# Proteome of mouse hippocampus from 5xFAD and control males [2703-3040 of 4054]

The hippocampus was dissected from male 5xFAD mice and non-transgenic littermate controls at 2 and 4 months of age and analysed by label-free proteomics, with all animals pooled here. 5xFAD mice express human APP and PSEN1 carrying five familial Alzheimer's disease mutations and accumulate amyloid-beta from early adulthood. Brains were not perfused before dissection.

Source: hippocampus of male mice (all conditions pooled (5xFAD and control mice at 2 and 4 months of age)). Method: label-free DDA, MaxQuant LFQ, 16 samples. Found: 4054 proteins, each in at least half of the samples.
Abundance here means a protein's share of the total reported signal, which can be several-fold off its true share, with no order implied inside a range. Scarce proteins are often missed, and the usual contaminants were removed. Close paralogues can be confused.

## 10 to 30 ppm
- Aarsd1 (Alanyl-tRNA editing protein Aarsd1)
- Abcf1 (ATP-binding cassette sub-family F member 1)
- Abhd10 (Palmitoyl-protein thioesterase ABHD10, mitochondrial)
- Acads (Short-chain specific acyl-CoA dehydrogenase, mitochondrial)
- Acbd3 (Golgi resident protein GCP60)
- Acp6 (Lysophosphatidic acid phosphatase type 6)
- Actl6b (Actin-like protein 6B)
- Adprs (ADP-ribosylhydrolase ARH3)
- Adrm1 (Proteasomal ubiquitin receptor ADRM1)
- Aifm3 (Apoptosis-inducing factor 3)
- Akt1 (RAC-alpha serine/threonine-protein kinase)
- Aldh1a1 (Aldehyde dehydrogenase 1A1)
- Ankrd28 (Serine/threonine-protein phosphatase 6 regulatory ankyrin repeat subunit A)
- Ankrd34a (Ankyrin repeat domain 34A)
- Anxa2 (Annexin A2)
- Anxa3 (Annexin A3)
- Ap3s2 (AP-3 complex subunit sigma-2)
- Apool (MICOS complex subunit Mic27)
- Appl2 (DCC-interacting protein 13-beta)
- Arhgef11 (Rho guanine nucleotide exchange factor 11)
- Arhgef6 (Rho guanine nucleotide exchange factor 6)
- Arih1 (E3 ubiquitin-protein ligase ARIH1)
- Arpin (Arpin)
- Asphd2 (Aspartate beta-hydroxylase domain-containing protein 2)
- Atg3 (Ubiquitin-like-conjugating enzyme ATG3)
- Atp2c1 (Calcium-transporting ATPase type 2C member 1)
- Atrx (Transcriptional regulator ATRX)
- Bcam (Basal cell adhesion molecule)
- Bles03 (UPF0696 protein C11orf68 homolog)
- C2cd4c (C2 calcium-dependent domain-containing protein 4C)
- Cacna2d2 (Voltage-dependent calcium channel subunit alpha-2/delta-2)
- Cacnb3 (Voltage-dependent L-type calcium channel subunit beta-3)
- Cad (Multifunctional protein CAD)
- Carhsp1 (Calcium-regulated heat stable protein 1)
- Cbs (Cystathionine beta-synthase)
- Cbx5 (Chromobox protein homolog 5)
- Ccar1 (Cell division cycle and apoptosis regulator protein 1)
- Ccdc127 (Coiled-coil domain-containing protein 127)
- Ccdc85a (Coiled-coil domain-containing protein 85A)
- Cd34 (Hematopoietic progenitor cell antigen CD34)
- Cd99l2 (CD99 antigen-like protein 2)
- Cdc23 (Cell division cycle protein 23 homolog)
- Cfap418 (Cilia- and flagella-associated protein 418)
- Chid1 (Chitinase domain-containing protein 1)
- Chmp2b (Charged multivesicular body protein 2b)
- Chmp7 (Charged multivesicular body protein 7)
- Chtop (Chromatin target of PRMT1 protein)
- Cit (Citron Rho-interacting kinase)
- Clcn6 (H(+)/Cl(-) exchange transporter 6)
- Clvs2 (Clavesin-2)
- Cnpy3 (Protein canopy homolog 3)
- Comtd1 (Catechol O-methyltransferase domain-containing protein 1)
- Cope (Coatomer subunit epsilon)
- Copz1 (Coatomer subunit zeta-1)
- Coq3 (Ubiquinone biosynthesis O-methyltransferase, mitochondrial)
- Coq5 (2-methoxy-6-polyprenyl-1,4-benzoquinol methylase, mitochondrial)
- Coq6 (Ubiquinone biosynthesis monooxygenase COQ6, mitochondrial)
- Coro2a (Coronin-2A)
- Cox17 (Cytochrome c oxidase copper chaperone)
- Cpm (Carboxypeptidase M)
- Cpox (Oxygen-dependent coproporphyrinogen-III oxidase, mitochondrial)
- Cr1l (Complement component receptor 1-like protein)
- Crbn (Protein cereblon)
- Crkl (Crk-like protein)
- Crocc (Rootletin)
- Csnk1e (Casein kinase I isoform epsilon)
- Ctps1 (CTP synthase 1)
- Cyth2 (Cytohesin-2)
- Dab2ip (Disabled homolog 2-interacting protein)
- Dcun1d1 (DCN1-like protein 1)
- Ddhd2 (Triacylglycerol hydrolase DDHD2)
- Dgkd (Diacylglycerol kinase delta)
- Dhodh (Dihydroorotate dehydrogenase (quinone), mitochondrial)
- Dhrs7 (Dehydrogenase/reductase SDR family member 7)
- Dhrs7b (Dehydrogenase/reductase SDR family member 7B)
- Dip2a (Disco-interacting protein 2 homolog A)
- Dmxl1 (DmX-like protein 1)
- Dnajb5 (DnaJ homolog subfamily B member 5)
- Dpp8 (Dipeptidyl peptidase 8)
- Dpy30 (Protein dpy-30 homolog)
- Dtnb (Dystrobrevin beta)
- Echdc1 (Ethylmalonyl-CoA decarboxylase)
- Egfr (Epidermal growth factor receptor)
- Eif2b5 (Translation initiation factor eIF2B subunit epsilon)
- Eif3d (Eukaryotic translation initiation factor 3 subunit D)
- Eif6 (Eukaryotic translation initiation factor 6)
- Elavl2 (ELAV-like protein 2)
- Elp2 (Elongator complex protein 2)
- Elp3 (Elongator complex protein 3)
- Emc2 (ER membrane protein complex subunit 2)
- Emc8 (ER membrane protein complex subunit 8)
- Eml1 (Echinoderm microtubule-associated protein-like 1)
- Eml4 (Echinoderm microtubule-associated protein-like 4)
- Evl (Ena/VASP-like protein)
- Faim (Fas apoptotic inhibitory molecule 1)
- Fam114a2 (Protein FAM114A2)
- Fkbp15 (FK506-binding protein 15)
- Flad1 (FAD synthase)
- Fxr1 (RNA-binding protein FXR1)
- Fxr2 (RNA-binding protein FXR2)
- Galk1 (Galactokinase)
- Gbe1 (1,4-alpha-glucan-branching enzyme)
- Gfpt1 (Glutamine--fructose-6-phosphate aminotransferase [isomerizing] 1)
- Ggps1 (Geranylgeranyl pyrophosphate synthase)
- Gmppa (Mannose-1-phosphate guanylyltransferase regulatory subunit alpha)
- Gopc (Golgi-associated PDZ and coiled-coil motif-containing protein)
- Gpsm1 (G-protein-signaling modulator 1)
- Gramd1b (Protein Aster-B)
- Haghl (Hydroxyacylglutathione hydrolase-like protein)
- Hax1 (HCLS1-associated protein X-1)
- Hdac11 (Histone deacetylase 11)
- Hdac4 (Histone deacetylase 4)
- Hectd1 (E3 ubiquitin-protein ligase HECTD1)
- Herc4 (Probable E3 ubiquitin-protein ligase HERC4)
- Hid1 (Protein HID1)
- Hip1 (Huntingtin-interacting protein 1)
- Htra2 (Serine protease HTRA2, mitochondrial)
- Hypk (Huntingtin-interacting protein K)
- Iba57 (Iron-sulfur cluster assembly factor IBA57, mitochondrial)
- Ift22 (Intraflagellar transport protein 22 homolog)
- Ipo11 (Importin-11)
- Ipo4 (Importin-4)
- Itch (E3 ubiquitin-protein ligase Itchy)
- Itfg1 (T-cell immunomodulatory protein)
- Kcna4 (Potassium voltage-gated channel subfamily A member 4)
- Kcnip4 (Kv channel-interacting protein 4)
- Lama5 (Laminin subunit alpha-5)
- Lamtor1 (Ragulator complex protein LAMTOR1)
- Lamtor5 (Ragulator complex protein LAMTOR5)
- Lhpp (Phospholysine phosphohistidine inorganic pyrophosphate phosphatase)
- Lnpep (Leucyl-cystinyl aminopeptidase)
- Lrrfip1 (Leucine rich repeat (in FLII) interacting protein 1)
- Lsm8 (U6 snRNA-associated Sm-like protein LSm8)
- Lzts3 (Leucine zipper putative tumor suppressor 3)
- Magohb/Magoh (Protein mago nashi homolog 2)
- Map4k3 (Mitogen-activated protein kinase kinase kinase kinase 3)
- Map9 (Microtubule-associated protein 9)
- Mast1 (Microtubule-associated serine/threonine-protein kinase 1)
- Mcat (Malonyl-CoA-acyl carrier protein transacylase, mitochondrial)
- Me2 (NAD-dependent malic enzyme, mitochondrial)
- Metap1 (Methionine aminopeptidase 1)
- Mia3 (Transport and Golgi organization protein 1 homolog)
- Mlc1 (Membrane protein MLC1)
- Mogs (Mannosyl-oligosaccharide glucosidase)
- Mri1 (Methylthioribose-1-phosphate isomerase)
- Mrps22 (Small ribosomal subunit protein mS22)
- Mrps30 (Large ribosomal subunit protein mL65)
- Mta2 (Metastasis-associated protein MTA2)
- Mtap (S-methyl-5'-thioadenosine phosphorylase)
- Mtmr2 (Phosphatidylinositol-3,5-bisphosphate 3-phosphatase MTMR2)
- Mtmr9 (Myotubularin-related protein 9)
- Mtx3 (Metaxin)
- Mybbp1a (Myb-binding protein 1A)
- Mycbp2 (E3 ubiquitin-protein ligase MYCBP2)
- Mylk (Myosin light chain kinase, smooth muscle)
- Naa25 (N-alpha-acetyltransferase 25, NatB auxiliary subunit)
- Naprt (Nicotinate phosphoribosyltransferase)
- Necab1 (N-terminal EF-hand calcium-binding protein 1)
- Nectin1 (Nectin-1)
- Nemf (Ribosome quality control complex subunit NEMF)
- Nfix (Nuclear factor 1 X-type)
- Nipsnap3b (Protein NipSnap homolog 3B)
- Nol3 (Nucleolar protein 3)
- Nrbp1 (Nuclear receptor-binding protein)
- Nrbp2 (Nuclear receptor-binding protein 2)
- Nrp1 (Neuropilin-1)
- Nt5c2 (Cytosolic purine 5'-nucleotidase)
- Nt5c3a (Cytosolic 5'-nucleotidase 3A)
- Nudt5 (ADP-sugar pyrophosphatase)
- Nudt9 (ADP-ribose pyrophosphatase, mitochondrial)
- Nup155 (Nuclear pore complex protein Nup155)
- Ogfr (Opioid growth factor receptor)
- Osbpl8 (Oxysterol-binding protein-related protein 8)
- Oxsm (3-oxoacyl-[acyl-carrier-protein] synthase, mitochondrial)
- Palmd (Palmdelphin)
- Pdk1 ([Pyruvate dehydrogenase (acetyl-transferring)] kinase isozyme 1, mitochondrial)
- Pdlim5 (PDZ and LIM domain protein 5)
- Pex14 (Peroxisomal membrane protein PEX14)
- Pex19 (Peroxisomal biogenesis factor 19)
- Pfdn5 (Prefoldin subunit 5)
- Pgam2 (Phosphoglycerate mutase 2)
- Pgap1 (GPI inositol-deacylase)
- Pgrmc2 (Membrane-associated progesterone receptor component 2)
- Pigs (GPI-anchor transamidase component PIGS)
- Pik3c3 (Phosphatidylinositol 3-kinase catalytic subunit type 3)
- Pkia (cAMP-dependent protein kinase inhibitor alpha)
- Pkp2 (Plakophilin-2)
- Pla2g7 (Platelet-activating factor acetylhydrolase)
- Plekha5 (Pleckstrin homology domain containing, family A member 5)
- Plrg1 (Pleiotropic regulator 1)
- Plxna2 (Plexin-A2)
- Pnma8b (PNMA family member 8B)
- Poldip2 (Polymerase delta-interacting protein 2)
- Ppil1 (Peptidyl-prolyl cis-trans isomerase-like 1)
- Ppm1g (Protein phosphatase 1G)
- Ppp1r11 (E3 ubiquitin-protein ligase PPP1R11)
- Ppp1r12c (Protein phosphatase 1 regulatory subunit 12C)
- Ppp1r13b (Apoptosis-stimulating of p53 protein 1)
- Ppp2r2d (Serine/threonine-protein phosphatase 2A 55 kDa regulatory subunit B delta isoform)
- Ppp6r1 (Serine/threonine-protein phosphatase 6 regulatory subunit 1)
- Praf2 (PRA1 family protein 2)
- Preb (Guanine nucleotide-exchange factor SEC12)
- Prkaa1 (5'-AMP-activated protein kinase catalytic subunit alpha-1)
- Prkcd (Protein kinase C delta type)
- Prpf31 (U4/U6 small nuclear ribonucleoprotein Prp31)
- Prpf6 (Pre-mRNA-processing factor 6)
- Psme3 (Proteasome activator complex subunit 3)
- Psmf1 (Proteasome inhibitor PI31 subunit)
- Ptgds (Prostaglandin-H2 D-isomerase)
- Ptgr2 (Prostaglandin reductase 2)
- Ptgr3 (Prostaglandin reductase-3)
- Ptpn1 (Tyrosine-protein phosphatase non-receptor type 1)
- Pum1 (Pumilio homolog 1)
- Rab24 (Ras-related protein Rab-24)
- Rab27b (Ras-related protein Rab-27B)
- Rab2b (Ras-related protein Rab-2B)
- Rab31 (Ras-related protein Rab-31)
- Rab33b (Ras-related protein Rab-33B)
- Rabggtb (Geranylgeranyl transferase type-2 subunit beta)
- Rac3 (Ras-related C3 botulinum toxin substrate 3)
- Rad23a (UV excision repair protein RAD23 homolog A)
- Ralb (Ras-related protein Ral-B)
- Ralgapa1 (Ral GTPase-activating protein subunit alpha-1)
- Rbsn (Rabenosyn-5)
- Rcan1 (Calcipressin-1)
- Rdh11 (Retinol dehydrogenase 11)
- Reep2 (Receptor expression-enhancing protein 2)
- Rilpl1 (RILP-like protein 1)
- Rimoc1 (RAB7A-interacting MON1-CCZ1 complex subunit 1)
- Rims2 (Regulating synaptic membrane exocytosis protein 2)
- Rplp1 (Large ribosomal subunit protein P1)
- Rps6ka2 (Ribosomal protein S6 kinase alpha-2)
- Rps6ka5 (Ribosomal protein S6 kinase alpha-5)
- Rsu1 (Ras suppressor protein 1)
- Rundc3a (RUN domain-containing protein 3A)
- S1pr1 (Sphingosine 1-phosphate receptor 1)
- Sacs (Sacsin)
- Sart3 (Spliceosome associated factor 3, U4/U6 recycling protein)
- Sbds (Ribosome maturation protein SBDS)
- Scfd1 (Sec1 family domain-containing protein 1)
- Scg3 (Secretogranin-3)
- Scg5 (Neuroendocrine protein 7B2)
- Sdhd (Succinate dehydrogenase [ubiquinone] cytochrome b small subunit, mitochondrial)
- Sec61b (Protein transport protein Sec61 subunit beta)
- Sel1l (Protein sel-1 homolog 1)
- Serinc1 (Serine incorporator 1)
- Serpina1d (Alpha-1-antitrypsin 1-4)
- Serpina1e (Alpha-1-antitrypsin 1-5)
- Setd3 (Actin-histidine N-methyltransferase)
- Sh2b1 (SH2B adapter protein 1)
- Sh3gl3 (Endophilin-A3)
- Shisa9 (Protein shisa-9)
- Slc12a6 (Solute carrier family 12 member 6)
- Slc2a13 (Proton myo-inositol cotransporter)
- Slc30a1 (Proton-coupled zinc antiporter SLC30A1)
- Slc30a9 (Proton-coupled zinc antiporter SLC30A9, mitochondrial)
- Slc39a7 (Zinc transporter SLC39A7)
- Slc44a2 (Choline transporter-like protein 2)
- Slc4a8 (Electroneutral sodium bicarbonate exchanger 1)
- Slc9a1 (Sodium/hydrogen exchanger 1)
- Slc9a6 (Sodium/hydrogen exchanger 6)
- Smarca4 (SWI/SNF-related matrix-associated actin-dependent regulator of chromatin subfamily A member 4)
- Smc3 (Structural maintenance of chromosomes protein 3)
- Smu1 (WD40 repeat-containing protein SMU1)
- Snrpa1 (U2 small nuclear ribonucleoprotein A')
- Snu13 (NHP2-like protein 1)
- Snx30 (Sorting nexin-30)
- Sorcs2 (VPS10 domain-containing receptor SorCS2)
- Sorl1 (Sortilin-related receptor)
- Spart (Spartin)
- Spock2 (Testican-2)
- Sqstm1 (Sequestosome-1)
- Srsf10 (Serine/arginine-rich splicing factor 10)
- Strbp (Spermatid perinuclear RNA-binding protein)
- Stt3b (Dolichyl-diphosphooligosaccharide--protein glycosyltransferase subunit STT3B)
- Stx6 (Syntaxin-6)
- Sugp2 (SURP and G-patch domain-containing protein 2)
- Supt5h (Transcription elongation factor SPT5)
- Surf4 (Surfeit locus protein 4)
- Svop (Synaptic vesicle 2-related protein)
- Sypl1 (Synaptophysin-like protein 1)
- Syt12 (Synaptotagmin-12)
- Syt5 (Synaptotagmin-5)
- Tacc1 (Transforming acidic coiled-coil-containing protein 1)
- Taco1 (Translational activator of cytochrome c oxidase 1)
- Taf15 (TAF15 RNA polymerase II, TATA box binding protein (TBP)-associated factor)
- Tapt1 (Transmembrane anterior posterior transformation protein 1)
- Tbcd (Tubulin-specific chaperone D)
- Tbcel (Tubulin-specific chaperone cofactor E-like protein)
- Tcerg1 (Transcription elongation regulator 1)
- Thsd7a (Thrombospondin type-1 domain-containing protein 7A)
- Thumpd1 (THUMP domain-containing protein 1)
- Tigar (Fructose-2,6-bisphosphatase TIGAR)
- Tm9sf3 (Transmembrane 9 superfamily member 3)
- Tmcc2 (Transmembrane and coiled-coil domains protein 2)
- Tmem263 (Transmembrane protein 263)
- Tmod1 (Tropomodulin-1)
- Tmx1 (Thioredoxin-related transmembrane protein 1)
- Tns1 (Tensin-1)
- Tomm5 (Mitochondrial import receptor subunit TOM5 homolog)
- Tp53bp1 (TP53-binding protein 1)
- Tpm2 (Tropomyosin beta chain)
- Trappc1 (Trafficking protein particle complex subunit 1)
- Trappc11 (Trafficking protein particle complex subunit 11)
- Trappc14 (Trafficking protein particle complex subunit 14)
- Trappc4 (Trafficking protein particle complex subunit 4)
- Trpv2 (Transient receptor potential cation channel subfamily V member 2)
- Tsc1 (Hamartin)
- Tsc2 (Tuberin)
- Ttc19 (Tetratricopeptide repeat protein 19, mitochondrial)
- Ttc39c (Tetratricopeptide repeat protein 39C)
- U2af1 (Splicing factor U2AF 35 kDa subunit)
- Ube2v2 (Ubiquitin-conjugating enzyme E2 variant 2)
- Ube3c (Ubiquitin-protein ligase E3C)
- Ube4b (Ubiquitin conjugation factor E4 B)
- Ubtf (Nucleolar transcription factor 1)
- Ubxn4 (UBX domain-containing protein 4)
- Uchl5 (Ubiquitin carboxyl-terminal hydrolase isozyme L5)
- Usp24 (Ubiquitin carboxyl-terminal hydrolase 24)
- Usp31 (Ubiquitin carboxyl-terminal hydrolase)
- Usp47 (Ubiquitin carboxyl-terminal hydrolase 47)
- Usp8 (Ubiquitin carboxyl-terminal hydrolase 8)
- Vipas39 (Spermatogenesis-defective protein 39 homolog)
- Vps33a (Vacuolar protein sorting-associated protein 33A)
- Vps35l (VPS35 endosomal protein-sorting factor-like)
- Vps36 (Vacuolar protein-sorting-associated protein 36)
- Washc2 (WASH complex subunit 2)
- Washc4 (WASH complex subunit 4)
- Wdfy1 (WD repeat and FYVE domain-containing protein 1)
- Wdr11 (WD repeat-containing protein 11)
- Xpo5 (Exportin-5)
- Ybx1 (Y-box-binding protein 1)
- Yjefn3 (YjeF N-terminal domain-containing protein 3)
- Ythdf2 (YTH domain-containing family protein 2)
- Zc3h15 (Zinc finger CCCH domain-containing protein 15)
- Zer1 (Protein zer-1 homolog)
- Znf207 (BUB3-interacting and GLEBS motif-containing protein ZNF207)
- Zzef1 (Zinc finger ZZ-type and EF-hand domain-containing protein 1)